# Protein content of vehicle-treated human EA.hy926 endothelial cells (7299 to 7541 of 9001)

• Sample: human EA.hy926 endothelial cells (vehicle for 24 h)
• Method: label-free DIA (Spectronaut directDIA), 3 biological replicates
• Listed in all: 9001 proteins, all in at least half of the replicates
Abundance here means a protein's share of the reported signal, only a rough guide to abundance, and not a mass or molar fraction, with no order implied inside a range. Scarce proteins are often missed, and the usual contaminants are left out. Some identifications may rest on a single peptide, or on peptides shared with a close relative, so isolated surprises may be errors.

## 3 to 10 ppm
• A0A088AWK7, KRAB domain-containing protein
• ABCB6, ATP-binding cassette sub-family B member 6
• ACADS, Short-chain specific acyl-CoA dehydrogenase, mitochondrial
• ACBD7, Acyl-CoA-binding domain-containing protein 7
• ADNP2, Activity-dependent neuroprotector homeobox protein 2
• AGO3, Protein argonaute-3
• AHCYL2, Adenosylhomocysteinase 3
• AIRIM, AFG2-interacting ribosome maturation factor
• ALDH9A1, 4-trimethylaminobutyraldehyde dehydrogenase
• AMMECR1L, AMMECR1-like protein
• ANKRD49, Ankyrin repeat domain-containing protein 49
• ANTKMT, Adenine nucleotide translocase lysine N-methyltransferase
• APOBEC3C, DNA dC->dU-editing enzyme APOBEC-3C
• ATAT1, Alpha-tubulin N-acetyltransferase 1
• ATL2, Atlastin-2
• ATP7A, Copper-transporting ATPase 1
• ATXN1, Ataxin-1
• B2RBF8, Phospholipid scramblase
• B3KW93, Sodium/potassium-transporting ATPase subunit alpha
• B4DNE0, cDNA FLJ52573, highly similar to Elongation factor 1-alpha 1
• B4DQZ7, cDNA FLJ50838, highly similar to Apoptotic chromatin condensation inducer in thenucleus
• B4E162, 6-phosphofructokinase type A
• B4GALT4, Beta-1,4-galactosyltransferase 4
• BAHD1, Bromo adjacent homology domain-containing 1 protein
• BBC3, Bcl-2-binding component 3, isoforms 1/2
• BCL7B, B-cell CLL/lymphoma 7 protein family member B
• BFAR, Bifunctional apoptosis regulator
• BMP1, Bone morphogenetic protein 1
• BRCA2, Truncated breast and ovarian cancer susceptibility protein 2
• BTN3A3, Butyrophilin subfamily 3 member A3
• CASP2, Caspase-2
• CCNB2, G2/mitotic-specific cyclin-B2
• CCNL2, Cyclin-L2
• CDCA7, Cell division cycle-associated protein 7
• CENPT, Centromere protein T
• CEP57, Centrosomal protein of 57 kDa
• CETN2, Centrin-2
• CLASRP, CLK4-associating serine/arginine rich protein
• CLEC2B, C-type lectin domain family 2 member B
• CLN5, Bis(monoacylglycero)phosphate synthase CLN5
• CLOCK, Circadian locomoter output cycles protein kaput
• CNBD1, Cyclic nucleotide-binding domain-containing protein 1
• COX11, Cytochrome c oxidase assembly protein COX11, mitochondrial
• CTNNAL1, Alpha-catulin
• D7RF68, non-specific serine/threonine protein kinase
• DCAF6, DDB1- and CUL4-associated factor 6
• DCDC2C, Doublecortin domain-containing protein 2C
• DDX59, Probable ATP-dependent RNA helicase DDX59
• DENND5A, DENN domain-containing protein 5A
• DHTKD1, 2-oxoadipate dehydrogenase complex component E1
• DNAAF10, Dynein axonemal assembly factor 10
• DNAJC18, DnaJ homolog subfamily C member 18
• DNMT3A, DNA (cytosine-5)-methyltransferase 3A
• DPH6, Diphthine--ammonia ligase
• DYNC2LI1, Cytoplasmic dynein 2 light intermediate chain 1
• DZIP3, E3 ubiquitin-protein ligase DZIP3
• E2F3, Transcription factor E2F3
• EEF1AKMT4/EEF1AKMT4-ECE2, EEF1A lysine methyltransferase 4
• ETAA1, Ewing's tumor-associated antigen 1
• EVI5L, EVI5-like protein
• EXT1, Exostosin-1
• FAM83G, Protein FAM83G
• FARP1, FERM, ARHGEF and pleckstrin domain-containing protein 1
• FASTK, Fas-activated serine/threonine kinase
• FBH1, F-box DNA helicase 1
• FBXW8, F-box/WD repeat-containing protein 8
• FICD, Protein adenylyltransferase FICD
• FOXP1, Forkhead box P1
• FRRS1, Ferric-chelate reductase 1
• FRY, Protein furry homolog
• GABPB1, GA-binding protein subunit beta-1
• GAS2L3, GAS2-like protein 3
• GDPD4, Glycerophosphodiester phosphodiesterase domain-containing protein 4
• GDPGP1, GDP-D-glucose phosphorylase 1
• GEMIN7, Gem-associated protein 7
• GGACT, Gamma-glutamylaminecyclotransferase
• GMCL2, Germ cell-less protein-like 2
• GPATCH2L, G patch domain-containing protein 2-like
• HACE1, E3 ubiquitin-protein ligase HACE1
• HSPBAP1, HSPB1-associated protein 1
• IDS, Iduronate 2-sulfatase
• IFT27, Intraflagellar transport protein 27 homolog
• IFT57, Intraflagellar transport protein 57 homolog
• IQCJ-SCHIP1/SCHIP1, IQCJ-SCHIP1 readthrough transcript protein
• ITGB1BP1, Integrin beta-1-binding protein 1
• KCNS3, Delayed-rectifier potassium channel regulatory subunit KCNS3
• KDM5B, Lysine-specific demethylase 5B
• KDR, Vascular endothelial growth factor receptor 2
• KIAA0753, Protein moonraker
• KIF5A, Kinesin heavy chain isoform 5A
• KLF13, Krueppel-like factor 13
• KLHL6, Kelch-like protein 6
• KMT2C, Histone-lysine N-methyltransferase 2C
• LCOR, Ligand-dependent corepressor
• LDB1, LIM domain-binding protein 1
• LDHD, Probable D-lactate dehydrogenase, mitochondrial
• LHX2, LIM/homeobox protein Lhx2
• LIMS1, LIM and senescent cell antigen-like-containing domain protein 1
• LRP1B, Low-density lipoprotein receptor-related protein 1B
• LRP6, Low-density lipoprotein receptor-related protein 6
• LRP8, LDL receptor related protein 8
• LRRC4B, Leucine-rich repeat-containing protein 4B
• MAD2L2, Mitotic spindle assembly checkpoint protein MAD2B
• MAGEA12, Melanoma-associated antigen 12
• MAGEH1, Melanoma-associated antigen H1
• MAML2, Mastermind-like protein 2
• MAPK11, Mitogen-activated protein kinase 11
• MAPK7, Mitogen-activated protein kinase 7
• MBD6, Methyl-CpG-binding domain protein 6
• MCM10, Protein MCM10 homolog
• MCTP1, Multiple C2 and transmembrane domain-containing protein 1
• MED6, Mediator of RNA polymerase II transcription subunit 6
• METAP1D, Methionine aminopeptidase 1D, mitochondrial
• MGAT4B, Alpha-1,3-mannosyl-glycoprotein 4-beta-N-acetylglucosaminyltransferase B
• MIGA2, Mitoguardin 2
• MILR1, Allergin-1
• MMP16, Matrix metalloproteinase-16
• MRC2, C-type mannose receptor 2
• MRM2, rRNA methyltransferase 2, mitochondrial
• MSL3, MSL complex subunit 3
• MTG2, Mitochondrial ribosome-associated GTPase 2
• MTMR4, Phosphatidylinositol-3,5-bisphosphate 3-phosphatase MTMR4
• MTX3, Metaxin-3
• NAPB, Beta-soluble NSF attachment protein
• NEK4, Serine/threonine-protein kinase Nek4
• NETO2, Neuropilin and tolloid-like protein 2
• NEU3, Sialidase-3
• NEURL4, Neuralized-like protein 4
• NFX1, Transcriptional repressor NF-X1
• NIPA2, Magnesium transporter NIPA2
• NKIRAS1, NF-kappa-B inhibitor-interacting Ras-like protein 1
• NXPE4/NXPE1, NXPE family member 4
• OASL, 2'-5'-oligoadenylate synthase-like protein
• OGG1, N-glycosylase/DNA lyase
• P4HTM, Transmembrane prolyl 4-hydroxylase
• PABIR2, PABIR family member 2
• PACC1, Proton-activated chloride channel
• PALM, Paralemmin-1
• PARL, Presenilin-associated rhomboid-like protein, mitochondrial
• PARP16, Protein mono-ADP-ribosyltransferase PARP16
• PCGF2, Polycomb group RING finger protein 2
• PCMTD1, Protein-L-isoaspartate O-methyltransferase domain-containing protein 1
• PDGFRL, Platelet-derived growth factor receptor-like protein
• PFKFB2, 6-phosphofructo-2-kinase/fructose-2,6-bisphosphatase 2
• PHF21A, PHD finger protein 21A
• PIK3CA, Phosphatidylinositol 4,5-bisphosphate 3-kinase catalytic subunit alpha isoform
• PIK3CG, Phosphatidylinositol 4,5-bisphosphate 3-kinase catalytic subunit gamma isoform
• PJA2, E3 ubiquitin-protein ligase Praja-2
• PLEKHM1, Pleckstrin homology domain-containing family M member 1
• POLR3GL, DNA-directed RNA polymerase III subunit RPC7-like
• POM121, Nuclear envelope pore membrane protein POM 121
• PPP1R16A, Protein phosphatase 1 regulatory subunit 16A
• PPP1R35, Protein phosphatase 1 regulatory subunit 35
• PRELID3B, PRELI domain containing protein 3B
• PRMT2, Protein arginine N-methyltransferase 2
• PROSER1, Proline and serine-rich protein 1
• PROSER3, Proline and serine-rich protein 3
• PTAR1, Protein prenyltransferase alpha subunit repeat-containing protein 1
• PTGS1, Prostaglandin G/H synthase 1
• PTOV1, Prostate tumor-overexpressed gene 1 protein
• PTP4A1, Protein tyrosine phosphatase type IVA 1
• Q9UHT7, PRO1779
• R3HDM4, R3H domain-containing protein 4
• RAD9A, Cell cycle checkpoint control protein RAD9A
• RALGPS2, Ras-specific guanine nucleotide-releasing factor RalGPS2
• RC3H1, Roquin-1
• RNF11, RING finger protein 11
• ROBO4, Roundabout homolog 4
• RTEL1, Regulator of telomere elongation helicase 1
• RWDD2B, RWD domain-containing protein 2B
• RXYLT1, Ribitol-5-phosphate xylosyltransferase 1
• S100PBP, S100P-binding protein
• SCAPER, S phase cyclin A-associated protein in the endoplasmic reticulum
• SCARF1, Scavenger receptor class F member 1
• SECISBP2, Selenocysteine insertion sequence-binding protein 2
• SECISBP2L, Selenocysteine insertion sequence-binding protein 2-like
• SELENOH, Selenoprotein H
• SEPSECS, O-phosphoseryl-tRNA(Sec) selenium transferase
• SFT2D2, Vesicle transport protein SFT2B
• SGCB, Beta-sarcoglycan
• SH3RF1, E3 ubiquitin-protein ligase SH3RF1
• SHPRH, E3 ubiquitin-protein ligase SHPRH
• SHROOM4, Protein Shroom4
• SKIL, Ski-like protein
• SLC12A5, Solute carrier family 12 member 5
• SLC20A2, Sodium-dependent phosphate transporter 2
• SLC35C2, Solute carrier family 35 member C2
• SLC35F6, Solute carrier family 35 member F6
• SLC44A2, Choline transporter-like protein 2
• SLC8A1, Sodium/calcium exchanger 1
• SLF2, SMC5-SMC6 complex localization factor protein 2
• SMIM12, Small integral membrane protein 12
• SNRNP48, U11/U12 small nuclear ribonucleoprotein 48 kDa protein
• SOS2, Son of sevenless homolog 2
• SP2, Transcription factor Sp2
• SREBF1, Sterol regulatory element-binding protein 1
• SREBF2, Sterol regulatory element-binding protein 2
• STIL, SCL-interrupting locus protein
• STN1, CST complex subunit STN1
• TAF1D, TATA box-binding protein-associated factor RNA polymerase I subunit D
• TAMM41, Phosphatidate cytidylyltransferase, mitochondrial
• TANC2, Protein TANC2
• TBC1D12, TBC1 domain family member 12
• TENT2, Poly(A) RNA polymerase GLD2
• TIAM1, Rho guanine nucleotide exchange factor TIAM1
• TMED8, Protein TMED8
• TMEM102, Transmembrane protein 102
• TMEM181, Transmembrane protein 181
• TMEM186, Transmembrane protein 186
• TMEM268, Transmembrane protein 268
• TMEM39B, Transmembrane protein 39B
• TRIM11, E3 ubiquitin-protein ligase TRIM11
• TRMT10A, tRNA methyltransferase 10 homolog A
• TRMT11, tRNA (guanine(10)-N(2))-methyltransferase TRMT11
• TSC1, Hamartin
• TTC3, E3 ubiquitin-protein ligase TTC3
• UBE2B, Ubiquitin-conjugating enzyme E2 B
• UMAD1, UBAP1-MVB12-associated (UMA)-domain containing protein 1
• UQCR10, Cytochrome b-c1 complex subunit 9
• USP12, Ubiquitin carboxyl-terminal hydrolase 12
• VPS13D, Intermembrane lipid transfer protein VPS13D
• WDCP, WD repeat and coiled-coil-containing protein
• WDR54, WD repeat-containing protein 54
• ZBTB24, Zinc finger and BTB domain-containing protein 24
• ZBTB7B, Zinc finger and BTB domain-containing protein 7B
• ZER1, Protein zer-1 homolog
• ZFP1, Zinc finger protein 1 homolog
• ZFY/ZFX, Zinc finger Y-chromosomal protein
• ZHX2, Zinc fingers and homeoboxes protein 2
• ZNF146, Zinc finger protein OZF
• ZNF263, Zinc finger protein 263
• ZNF267, Zinc finger protein 267
• ZNF273, Zinc finger protein 273
• ZNF277, Zinc finger protein 277
• ZNF316, Zinc finger protein 316
• ZNF460, Zinc finger protein 460
• ZNF552, Zinc finger protein 552
• ZNF57, Zinc finger protein 57
• ZNF580, Zinc finger protein 580
• ZNF589, Zinc finger protein 589
• ZNF614, Zinc finger protein 614
• ZNF646, Zinc finger protein 646
• ZNF746, Zinc finger protein 746